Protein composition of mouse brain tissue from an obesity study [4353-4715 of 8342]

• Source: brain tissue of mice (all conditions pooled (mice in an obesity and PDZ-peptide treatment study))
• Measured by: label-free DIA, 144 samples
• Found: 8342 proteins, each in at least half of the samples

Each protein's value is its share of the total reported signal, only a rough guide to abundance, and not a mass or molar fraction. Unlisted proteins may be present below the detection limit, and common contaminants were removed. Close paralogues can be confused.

symbol	description	share (ppm)	detected in
Wdr26	WD repeat-containing protein 26	11	144/144
Icmt	Protein-S-isoprenylcysteine O-methyltransferase	11	144/144
Ctif	CBP80/20-dependent translation initiation factor	11	144/144
Mdga2	MAM domain-containing glycosylphosphatidylinositol anchor protein 2	11	144/144
Acsl4	Long-chain-fatty-acid--CoA ligase 4	11	144/144
Larp4	La-related protein 4	11	144/144
Mta1	Metastasis-associated protein MTA1	11	144/144
Maged2	Melanoma-associated antigen D1	11	144/144
Abhd3	Phospholipase ABHD3	11	144/144
Csad	Cysteine sulfinic acid decarboxylase	11	144/144
Timm21	Mitochondrial import inner membrane translocase subunit Tim21	11	144/144
Tsc22d4	TSC22 domain family protein 4	11	144/144
Prelid3a	PRELI domain containing protein 3A	11	144/144
Birc6	Dual E2 ubiquitin-conjugating enzyme/E3 ubiquitin-protein ligase BIRC6	11	144/144
Entpd1	Ectonucleoside triphosphate diphosphohydrolase 1	11	144/144
Mrpl14	Large ribosomal subunit protein uL14m	11	144/144
Kcnt1	Potassium channel subfamily T member 1	11	144/144
Rnf25	E3 ubiquitin-protein ligase RNF25	11	144/144
Tbc1d32	Protein broad-minded	11	140/144
Dpp9	Dipeptidyl peptidase 9	11	144/144
Arl4c	ADP-ribosylation factor-like protein 4C	11	144/144
Rasal2	RAS protein activator like 2	11	144/144
Plpp4	Phospholipid phosphatase 4	11	136/144
Nob1	RNA-binding protein NOB1	11	138/144
Slc38a1	Sodium-coupled neutral amino acid symporter 1	11	144/144
Hmgb2	High mobility group protein B2	11	144/144
Panx2	Pannexin-2	11	144/144
Commd6	COMM domain-containing protein 6	11	144/144
Kcnj11	ATP-sensitive inward rectifier potassium channel 11	11	144/144
Gpcpd1	Glycerophosphocholine phosphodiesterase GPCPD1	11	144/144
Upf3b	UPF3 regulator of nonsense transcripts homolog B (yeast)	11	144/144
Zpr1	Zinc finger protein ZPR1	10	144/144
Dnajc24	DnaJ homolog subfamily C member 24	10	144/144
Rnf181	E3 ubiquitin-protein ligase RNF181	10	144/144
Apip	Methylthioribulose-1-phosphate dehydratase	10	144/144
Bbln	Bublin coiled-coil protein	10	140/144
Psd	PH and SEC7 domain-containing protein 1	10	144/144
Atxn7l3b	Ataxin-7-like protein 3B	10	144/144
Slc5a7	High affinity choline transporter 1	10	123/144
Homer3	Homer protein homolog 3	10	144/144
Snx14	Sorting nexin-14	10	144/144
Prpf4	U4/U6 small nuclear ribonucleoprotein Prp4	10	144/144
Crhbp	Corticotropin-releasing factor-binding protein	10	144/144
Togaram1	TOG array regulator of axonemal microtubules protein 1	10	140/144
Cacng2	Voltage-dependent calcium channel gamma-2 subunit	10	144/144
Yrdc	Threonylcarbamoyl-AMP synthase	10	144/144
Cox7a1	Cytochrome c oxidase subunit 7A1, mitochondrial	10	144/144
Zmat2	Zinc finger matrin-type protein 2	10	144/144
Rps6ka1	Ribosomal protein S6 kinase alpha-1	10	144/144
Gpc1	Glypican-1	10	144/144
Tmem126b	Complex I assembly factor TMEM126B, mitochondrial	10	144/144
Rbm42	RNA-binding protein 42	10	144/144
Slc29a1	Equilibrative nucleoside transporter 1	10	144/144
Kiaa1549	UPF0606 protein KIAA1549	10	144/144
Chchd4	Mitochondrial intermembrane space import and assembly protein 40	10	143/144
Nt5c3b	7-methylguanosine phosphate-specific 5'-nucleotidase	10	144/144
Itgb2	Integrin beta-2	10	144/144
Adhfe1	Hydroxyacid-oxoacid transhydrogenase, mitochondrial	10	144/144
Mrpl13	Large ribosomal subunit protein uL13m	10	144/144
Nucb2	Nucleobindin-2	10	144/144
Bcap29	B-cell receptor-associated protein 29	10	144/144
Dus3l	tRNA-dihydrouridine(47) synthase [NAD(P)(+)]	10	144/144
Tmem132a	Transmembrane protein 132A	10	144/144
Ube2h	Ubiquitin-conjugating enzyme E2 H	10	144/144
Qsox2	Sulfhydryl oxidase 2	10	143/144
Sash1	SAM and SH3 domain-containing protein 1	10	144/144
Msto1	Protein misato homolog 1	10	144/144
Serpinf2	Alpha-2-antiplasmin	10	144/144
Itih5	Inter-alpha-trypsin inhibitor heavy chain H5	10	144/144
Cnot2	CCR4-NOT transcription complex subunit 2	10	144/144
Eef1akmt1	EEF1A lysine methyltransferase 1	10	144/144
Slc25a53	Solute carrier family 25, member 53	10	143/144
Ca4	Carbonic anhydrase 4	10	144/144
Yap1	Transcriptional coactivator YAP1	10	144/144
C2cd5	C2 domain-containing protein 5	10	144/144
Aftph	Aftiphilin	10	144/144
Pygl	Glycogen phosphorylase, liver form	10	144/144
Gnl3l	Guanine nucleotide-binding protein-like 3-like protein	10	144/144
Ranbp9	Ran-binding protein 9	10	144/144
Apoc2	Apolipoprotein C-II	10	144/144
Igfbp4	Insulin-like growth factor-binding protein 4	10	127/144
Ngly1	Peptide-N(4)-(N-acetyl-beta-glucosaminyl)asparagine amidase	10	144/144
Rabep2	Rab GTPase-binding effector protein 2	10	144/144
Wdr45b	WD repeat domain phosphoinositide-interacting protein 3	10	144/144
Pigt	GPI-anchor transamidase component PIGT	10	144/144
S100a10	Protein S100-A10	10	110/144
Epha5	receptor protein-tyrosine kinase	10	144/144
Sntb2	Beta-2-syntrophin	10	144/144
Mrpl3	Large ribosomal subunit protein uL3m	10	144/144
Clstn3	Calsyntenin-3	10	144/144
Ccnyl1	Cyclin-Y-like protein 1	10	144/144
Ntmt1	N-terminal Xaa-Pro-Lys N-methyltransferase 1	10	144/144
Miga1	Mitoguardin 1	10	144/144
Stat3	Signal transducer and activator of transcription 3	10	144/144
Rpap3	RNA polymerase II-associated protein 3	10	144/144
U2af1l4	Splicing factor U2AF 26 kDa subunit	10	144/144
Luc7l3	Luc7-like protein 3	10	144/144
Clgn	Calmegin	10	144/144
Ergic3	Endoplasmic reticulum-Golgi intermediate compartment protein 3	10	144/144
Gabra3	Gamma-aminobutyric acid receptor subunit alpha-3	10	141/144
Cnot9	CCR4-NOT transcription complex subunit 9	10	144/144
Pald1	Paladin	10	144/144
Cspg4	Chondroitin sulfate proteoglycan 4	10	144/144
Ksr1	Kinase suppressor of Ras 1	10	144/144
Ube2b	Ubiquitin-conjugating enzyme E2 B	10	143/144
Apoc3	Apolipoprotein C-III	10	144/144
Stom	Stomatin	10	144/144
Rps6kb1	Ribosomal protein S6 kinase beta-1	10	144/144
Vamp3	Vesicle-associated membrane protein 3	10	144/144
Abcb10	ATP-binding cassette sub-family B member 10, mitochondrial	10	144/144
Rbx1	E3 ubiquitin-protein ligase RBX1	10	144/144
Cnot10	CCR4-NOT transcription complex subunit 10	10	144/144
Map3k10	Mitogen-activated protein kinase kinase kinase 10	10	144/144
Kcnk2	Potassium channel subfamily K member 2	10	144/144
Mfn1	Mitofusin-1	10	144/144
Ferry3	FERRY endosomal RAB5 effector complex subunit 3	10	144/144
Nub1	NEDD8 ultimate buster 1	10	144/144
Hars2	Histidine--tRNA ligase, mitochondrial	10	144/144
Jam2	Junctional adhesion molecule B	10	144/144
Limd2	LIM domain-containing protein 2	9.9	144/144
Dgkh	Diacylglycerol kinase	9.9	144/144
Palmd	Palmdelphin	9.9	144/144
Rmc1	Regulator of MON1-CCZ1 complex	9.9	144/144
Gpc5	Glypican 5	9.9	144/144
Uvrag	UV radiation resistance-associated protein	9.9	144/144
Hace1	E3 ubiquitin-protein ligase HACE1	9.9	144/144
Sec63	Translocation protein SEC63 homolog	9.9	144/144
Wwp2	NEDD4-like E3 ubiquitin-protein ligase WWP2	9.9	144/144
Xkr4	XK-related protein 4	9.9	144/144
Mrps14	Small ribosomal subunit protein uS14m	9.9	144/144
Tmppe	Transmembrane protein with metallophosphoesterase domain	9.9	144/144
Magt1	Dolichyl-diphosphooligosaccharide--protein glycosyltransferase subunit MAGT1	9.9	144/144
Gtf3c5	General transcription factor 3C polypeptide 5	9.9	144/144
Max	Protein max	9.9	143/144
Exoc6	Exocyst complex component 6	9.9	144/144
Usp19	Ubiquitin carboxyl-terminal hydrolase 19	9.9	144/144
Prkab2	5'-AMP-activated protein kinase subunit beta-2	9.9	144/144
Tenm3	Teneurin-3	9.9	144/144
Prkrip1	PRKR-interacting protein 1	9.9	139/144
Thoc1	THO complex subunit 1	9.9	144/144
Parl	Presenilin-associated rhomboid-like protein, mitochondrial	9.8	144/144
Q9CRC3	UPF0235 protein C15orf40 homolog	9.8	144/144
Nlgn1	Neuroligin-1	9.8	144/144
Grk3	G protein-coupled receptor kinase 3	9.8	144/144
Pcdh19	Protocadherin-19	9.8	137/144
Tbc1d7	TBC1 domain family member 7	9.8	144/144
Kirrel3	Kin of IRRE-like protein 3	9.8	144/144
Smap	Small acidic protein	9.8	144/144
Gadd45gip1	Large ribosomal subunit protein mL64	9.8	144/144
Wars2	Tryptophan--tRNA ligase, mitochondrial	9.8	144/144
Golga3	Golgin A3	9.8	144/144
Podxl2	Podocalyxin-like protein 2	9.8	144/144
Frmpd3	FERM and PDZ domain containing 3	9.8	141/144
Mybbp1a	Myb-binding protein 1A	9.8	144/144
Gprin3	G protein-regulated inducer of neurite outgrowth 3	9.8	144/144
Gabra2	Gamma-aminobutyric acid receptor subunit alpha-2	9.8	143/144
Ddx46	Probable ATP-dependent RNA helicase DDX46	9.8	144/144
Nup85	Nuclear pore complex protein Nup85	9.8	144/144
Dazap1	DAZ-associated protein 1	9.8	144/144
Ankrd34a	Ankyrin repeat domain 34A	9.8	144/144
Chmp1b1	Charged multivesicular body protein 1B1	9.8	144/144
Q922M7	Ashwin	9.8	144/144
Adora1	Adenosine receptor A1	9.7	144/144
Arfgap3	ADP-ribosylation factor GTPase-activating protein 3	9.7	144/144
Mrps9	Small ribosomal subunit protein uS9m	9.7	144/144
Vma12	Vacuolar ATPase assembly protein VMA12	9.7	143/144
Cfap36	Cilia- and flagella-associated protein 36	9.7	144/144
Ccser2	Serine-rich coiled-coil domain-containing protein 2	9.7	144/144
Prp4k	Serine/threonine-protein kinase PRP4 homolog	9.7	144/144
Mul1	Mitochondrial ubiquitin ligase activator of NFKB 1	9.7	144/144
Rufy2	RUN and FYVE domain-containing protein 2	9.7	144/144
Fam168a	Protein FAM168A	9.7	144/144
Cracd	Capping protein-inhibiting regulator of actin dynamics	9.7	144/144
Egln1	Egl nine homolog 1	9.7	144/144
Pofut2	GDP-fucose protein O-fucosyltransferase 2	9.7	144/144
Syndig1	Synapse differentiation-inducing gene protein 1	9.7	144/144
Megf9	Multiple epidermal growth factor-like domains protein 9	9.7	144/144
Akap1	A-kinase anchor protein 1, mitochondrial	9.7	144/144
Mob1a	MOB kinase activator 1A	9.7	144/144
Rundc3b	RUN domain-containing protein 3B	9.7	144/144
Pld1	Phospholipase D1	9.7	144/144
Zdhhc5	Palmitoyltransferase ZDHHC5	9.6	144/144
Sirt3	NAD-dependent protein deacetylase sirtuin-3	9.6	144/144
Tiam2	Rho guanine nucleotide exchange factor TIAM2	9.6	144/144
Prpf38b	Pre-mRNA-splicing factor 38B	9.6	144/144
Ttc9b	Tetratricopeptide repeat protein 9B	9.6	144/144
Tdrp	Testis development-related protein	9.6	144/144
Ctsa	Lysosomal protective protein	9.6	144/144
Itgb5	Integrin beta-5	9.6	144/144
Degs1	Sphingolipid delta(4)-desaturase DES1	9.6	144/144
Zfand2b	AN1-type zinc finger protein 2B	9.6	144/144
Galc	Galactocerebrosidase	9.6	144/144
Rab3ip	RAB3A interacting protein	9.6	144/144
Dcaf8	DDB1- and CUL4-associated factor 8	9.6	144/144
Surf4	Surfeit locus protein 4	9.6	144/144
Efnb2	Ephrin-B2	9.5	144/144
P2ry12	P2Y purinoceptor 12	9.5	144/144
Polr2b	DNA-directed RNA polymerase II subunit RPB2	9.5	144/144
Fam234b	Protein FAM234B	9.5	144/144
Tbc1d10a	TBC1 domain family member 10A	9.5	144/144
Cmip	C-Maf-inducing protein	9.5	144/144
Josd2	Josephin-2	9.5	144/144
Stmn4	Stathmin-4	9.5	144/144
Baz1b	Tyrosine-protein kinase BAZ1B	9.5	144/144
Phaf1	Phagosome assembly factor 1	9.5	144/144
Scpep1	Retinoid-inducible serine carboxypeptidase	9.5	144/144
Sltm	SAFB-like transcription modulator	9.5	144/144
Tmem178b	Transmembrane protein 178B	9.5	144/144
Hbb-y	Hemoglobin subunit epsilon-Y2	9.5	138/144
Psmg1	Proteasome assembly chaperone 1	9.5	144/144
Snx18	Sorting nexin	9.5	144/144
Plekho2	Pleckstrin homology domain-containing family O member 2	9.5	144/144
Mtus2	Microtubule-associated tumor suppressor candidate 2 homolog	9.5	144/144
Pi4kb	Phosphatidylinositol 4-kinase beta	9.5	144/144
Slc25a19	Mitochondrial thiamine pyrophosphate carrier	9.5	144/144
Nr3c1	Glucocorticoid receptor	9.5	144/144
Ndn	Necdin	9.4	125/144
Cox17	Cytochrome c oxidase copper chaperone	9.4	144/144
Sdhaf1	Succinate dehydrogenase assembly factor 1, mitochondrial	9.4	144/144
Porcn	Protein-serine O-palmitoleoyltransferase porcupine	9.4	144/144
Oxld1	Oxidoreductase-like domain-containing protein 1	9.4	143/144
Scly	Selenocysteine lyase	9.4	144/144
Bag3	BAG family molecular chaperone regulator 3	9.4	144/144
Evi2a	Protein EVI2A	9.4	144/144
Klhl13	Kelch-like protein 13	9.4	144/144
Vip	VIP peptides	9.4	117/144
Eif3m	Eukaryotic translation initiation factor 3 subunit M	9.4	144/144
Thoc3	THO complex subunit 3	9.4	144/144
Alpl	Alkaline phosphatase, tissue-nonspecific isozyme	9.4	144/144
Pip4p2	Type 2 phosphatidylinositol 4,5-bisphosphate 4-phosphatase	9.4	144/144
Plch1	1-phosphatidylinositol 4,5-bisphosphate phosphodiesterase eta-1	9.4	144/144
Dtd2	D-aminoacyl-tRNA deacylase 2	9.4	144/144
Cops7b	COP9 signalosome complex subunit 7b	9.4	144/144
Emc4	ER membrane protein complex subunit 4	9.4	144/144
Cbfb	Core-binding factor subunit beta	9.4	144/144
Spacdr		9.4	144/144
Eif2ak4	non-specific serine/threonine protein kinase	9.4	144/144
Ptprf	Receptor-type tyrosine-protein phosphatase F	9.4	144/144
Pcyt1a	Choline-phosphate cytidylyltransferase A	9.3	144/144
Marchf5	E3 ubiquitin-protein ligase MARCHF5	9.3	144/144
Ctsl	Procathepsin L	9.3	144/144
Adpgk	ADP-dependent glucokinase	9.3	144/144
Sdcbp	Syntenin-1	9.3	144/144
Tm9sf3	Transmembrane 9 superfamily member 3	9.3	144/144
Slc25a14	Brain mitochondrial carrier protein 1	9.3	144/144
Dnttip2	Deoxynucleotidyltransferase terminal-interacting protein 2	9.3	144/144
Pla2g15	Lysosomal phospholipase A and acyltransferase	9.3	144/144
Plrg1	Pleiotropic regulator 1	9.3	144/144
Coq4	Ubiquinone biosynthesis protein COQ4 homolog, mitochondrial	9.3	144/144
Slc8a3	Solute carrier family 8 (sodium/calcium exchanger), member 3	9.3	144/144
Sorl1	Sortilin-related receptor	9.3	144/144
Custos	Protein CUSTOS	9.3	144/144
Mrpl2	Large ribosomal subunit protein uL2m	9.3	144/144
Olfm2	Olfactomedin 2	9.3	142/144
C1qtnf5	Complement C1q tumor necrosis factor-related protein 5	9.2	141/144
Nek9	Serine/threonine-protein kinase Nek9	9.2	144/144
Arl5a	ADP-ribosylation factor-like protein 5A	9.2	144/144
Lbr	Delta(14)-sterol reductase LBR	9.2	144/144
Nup214	Nuclear pore complex protein Nup214	9.2	144/144
Ccdc9	Coiled-coil domain-containing protein 9	9.2	144/144
Lrch1	Leucine-rich repeat and calponin homology domain-containing protein 1	9.2	144/144
Nasp	Nuclear autoantigenic sperm protein	9.2	144/144
Hsd11b1	11-beta-hydroxysteroid dehydrogenase 1	9.2	132/144
Clvs2	Clavesin-2	9.2	144/144
Mup10	Major urinary protein 10	9.2	143/144
Gtf2f2	General transcription factor IIF subunit 2	9.2	144/144
Ptprt	Receptor-type tyrosine-protein phosphatase T	9.2	144/144
Cnpy3	Protein canopy homolog 3	9.2	144/144
Mkrn2	E3 ubiquitin-protein ligase makorin-2	9.2	144/144
Cert1	Ceramide transfer protein	9.2	144/144
Dapk3	Death-associated protein kinase 3	9.1	144/144
Papss2	Bifunctional 3'-phosphoadenosine 5'-phosphosulfate synthase 2	9.1	143/144
Bod1	Biorientation of chromosomes in cell division protein 1	9.1	144/144
Dhrs7b	Dehydrogenase/reductase SDR family member 7B	9.1	144/144
Itgam	Integrin alpha-M	9.1	144/144
Rab37	small monomeric GTPase	9.1	141/144
Tatdn1	Deoxyribonuclease TATDN1	9.1	144/144
Mtif2	Translation initiation factor IF-2, mitochondrial	9.1	144/144
Arhgef6	Rho guanine nucleotide exchange factor 6	9.1	144/144
Uqcc3	Ubiquinol-cytochrome-c reductase complex assembly factor 3	9.1	144/144
Ephb2	Ephrin type-B receptor 2	9.1	144/144
B4gat1	Beta-1,4-glucuronyltransferase 1	9.1	144/144
Slco3a1	Solute carrier organic anion transporter family member 3A1	9.1	144/144
Stam2	Signal transducing adapter molecule 2	9.1	144/144
Cyp2j9	unspecific monooxygenase	9.1	144/144
Rtkn	Rhotekin	9.1	144/144
Polr2c	DNA-directed RNA polymerase II subunit RPB3	9.1	144/144
Polr2h	DNA-directed RNA polymerases I, II, and III subunit RPABC3	9.1	144/144
Erbin	Erbin	9.1	144/144
Cstf3	Cleavage stimulation factor subunit 3	9.1	144/144
Nts	Neurotensin/neuromedin N	9.1	140/144
Mvb12b	Multivesicular body subunit 12B	9	144/144
Trim46	Tripartite motif-containing protein 46	9	144/144
Slc25a31	ADP/ATP translocase 4	9	144/144
Rtf1	RNA polymerase-associated protein RTF1 homolog	9	144/144
Mios	GATOR2 complex protein MIOS	9	144/144
Tmem229a	Transmembrane protein 229A	9	144/144
Hspb8	Heat shock protein beta-8	9	143/144
Chd5	Chromodomain-helicase-DNA-binding protein 5	9	144/144
Ubr5	E3 ubiquitin-protein ligase UBR5	9	144/144
Agps	Alkyldihydroxyacetonephosphate synthase, peroxisomal	9	144/144
Tssc4	U5 small nuclear ribonucleoprotein TSSC4	9	144/144
Smndc1	Survival of motor neuron-related-splicing factor 30	9	144/144
Cyp2s1	Cytochrome P450 2S1	9	144/144
Dnal4	Dynein axonemal light chain 4	9	139/144
Tex2	Testis-expressed protein 2	9	144/144
Exosc6	Exosome complex component MTR3	9	144/144
Sfr1	Swi5-dependent recombination DNA repair protein 1 homolog	9	144/144
Hcn3	Potassium/sodium hyperpolarization-activated cyclic nucleotide-gated channel 3	9	139/144
Dock4	Dedicator of cytokinesis protein 4	9	144/144
Bod1l	Biorientation of chromosomes in cell division protein 1-like 1	9	144/144
Plekha5	Pleckstrin homology domain containing, family A member 5	9	144/144
Nt5c1a	Cytosolic 5'-nucleotidase 1A	9	144/144
Trmt112	Multifunctional methyltransferase subunit TRM112-like protein	9	144/144
Abtb3	Ankyrin repeat- and BTB/POZ domain-containing protein 3	9	144/144
Atp9b	Probable phospholipid-transporting ATPase IIB	9	144/144
Kptn	KICSTOR complex protein kaptin	9	144/144
Pqbp1	Polyglutamine-binding protein 1	8.9	144/144
Lrg1	Leucine-rich HEV glycoprotein	8.9	144/144
Slc35g2	Solute carrier family 35 member G2	8.9	144/144
Zzef1	Zinc finger, ZZ-type with EF hand domain 1	8.9	144/144
Ptprm	Receptor-type tyrosine-protein phosphatase mu	8.9	144/144
Actn3	Alpha-actinin-3	8.9	139/144
Prkaa2	5'-AMP-activated protein kinase catalytic subunit alpha-2	8.9	144/144
Dyrk1a	Dual specificity tyrosine-phosphorylation-regulated kinase 1A	8.9	144/144
Sat2	Thialysine N-epsilon-acetyltransferase	8.9	144/144
Mrps25	Small ribosomal subunit protein mS25	8.9	144/144
Wdr18	WD repeat-containing protein 18	8.9	144/144
Fgfr2	Fibroblast growth factor receptor	8.9	144/144
Col1a1	Collagen alpha-1(I) chain	8.9	144/144
Aldh1a2	Retinal dehydrogenase 2	8.9	144/144
Pet100	Protein PET100 homolog, mitochondrial	8.9	144/144
Alg10b	Dol-P-Glc:Glc(2)Man(9)GlcNAc(2)-PP-Dol alpha-1,2-glucosyltransferase	8.9	139/144
Ngb	Neuroglobin	8.9	143/144
Rgs7bp	Regulator of G-protein signaling 7-binding protein	8.9	144/144
Bche	Cholinesterase	8.9	141/144
Mrpl19	Large ribosomal subunit protein bL19m	8.9	144/144
Rela	Transcription factor p65	8.9	144/144
Stx5	Syntaxin-5	8.9	144/144
Aamp	Angio-associated migratory cell protein	8.9	144/144
Alkbh6	Probable RNA/DNA demethylase ALKBH6	8.9	144/144
Hecw1	E3 ubiquitin-protein ligase HECW1	8.8	144/144
Tns3	Tensin-3	8.8	144/144
Spin1	Spindlin-1	8.8	144/144
Ttc9c	Tetratricopeptide repeat protein 9C	8.8	144/144
Tpd52l1	Tumor protein D53	8.8	144/144
Wdr5	WD repeat-containing protein 5	8.8	144/144
Mybpc1	Myosin-binding protein C, slow-type	8.8	143/144
Srp19	Signal recognition particle 19 kDa protein	8.8	144/144
Prr36	Proline rich 36	8.8	144/144
Mrpl34	Large ribosomal subunit protein bL34m	8.8	144/144
Mrpl27	Large ribosomal subunit protein bL27m	8.8	144/144
Uevld	Ubiquitin-conjugating enzyme E2 variant 3	8.8	144/144
Klc4	Kinesin light chain 4	8.8	144/144
Lhfpl3	Lipoma HMGIC fusion partner-like 3	8.8	144/144
Tspan6	Tetraspanin-6	8.8	144/144
Gcc2	GRIP and coiled-coil domain-containing protein 2	8.8	144/144
Kdsr	3-ketodihydrosphingosine reductase	8.8	144/144
Hdhd5	Haloacid dehalogenase-like hydrolase domain-containing 5	8.8	144/144
Aass	Alpha-aminoadipic semialdehyde synthase, mitochondrial	8.8	144/144
Tenm2	Teneurin-2	8.8	144/144
Cyp4x1	Cytochrome P450 4X1	8.8	144/144
Samd14	Sterile alpha motif domain-containing protein 14	8.8	144/144